## Mus musculus C2H2-type domain-containing protein (Zfp592) [Q3UPC8]

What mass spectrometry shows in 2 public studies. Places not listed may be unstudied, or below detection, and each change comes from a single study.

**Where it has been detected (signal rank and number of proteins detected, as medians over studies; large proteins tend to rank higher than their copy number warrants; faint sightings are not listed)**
- anterior presomitic mesoderm: no. 4500 of 7500 (1 study)
- posterior presomitic mesoderm: no. 4700 of 7400 (1 study)
- somites: no. 4900 of 7500 (1 study)

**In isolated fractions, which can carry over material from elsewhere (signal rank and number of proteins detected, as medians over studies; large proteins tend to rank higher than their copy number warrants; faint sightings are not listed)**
- forebrain excitatory neurons, nucleus: no. 570 of 2100 (1 study)